**Trypanosoma brucei Tb927.1.1530 – STE group serine/threonine-protein kinase, putative**

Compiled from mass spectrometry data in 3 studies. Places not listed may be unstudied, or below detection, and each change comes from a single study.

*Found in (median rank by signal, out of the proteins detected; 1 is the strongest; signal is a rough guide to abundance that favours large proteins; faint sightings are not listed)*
  bloodstream form — no. 2000 of 3900 (1 study)
  cultured cells — no. 2200 of 3600 (1 study)

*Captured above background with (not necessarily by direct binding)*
  eYFP-MVP1 pull-down vs untagged parental control, Brij-36 low salt — anti-GFP pull-downs from procyclic-form Trypanosoma brucei brucei cells — 3.8× (n=3)
  eYFP-MVP1 pull-down vs untagged parental control, Triton X-100 low salt — anti-GFP pull-downs from procyclic-form Trypanosoma brucei brucei cells — 77× (n=3)